Mus musculus Crisp1 – Cysteine-rich secretory protein 1

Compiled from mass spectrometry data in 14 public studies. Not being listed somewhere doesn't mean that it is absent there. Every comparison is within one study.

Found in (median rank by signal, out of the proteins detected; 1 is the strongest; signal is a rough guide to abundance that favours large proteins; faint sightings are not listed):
sperm	#41 of 4200 (3 studies, 33 to 180)
saliva	#48 of 2700 (1 study)
prostate	#360 of 3100 (2 studies, 130 to 580)
sublingual gland	#950 of 3900 (1 study)
blood plasma	#460 of 840 (2 studies, 430 to 500)
submandibular gland	#1200 of 3900 (1 study)
urine	#1100 of 2000 (1 study)
epididymal white adipose tissue	#2100 of 5900 (2 studies, 120 to 4200)
gonadal adipose tissue	#4100 of 6400 (1 study)

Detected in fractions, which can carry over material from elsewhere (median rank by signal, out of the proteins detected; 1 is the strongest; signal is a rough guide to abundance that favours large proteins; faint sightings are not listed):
8661 pancreatic cancer cells, culture medium	#130 of 2600 (1 study)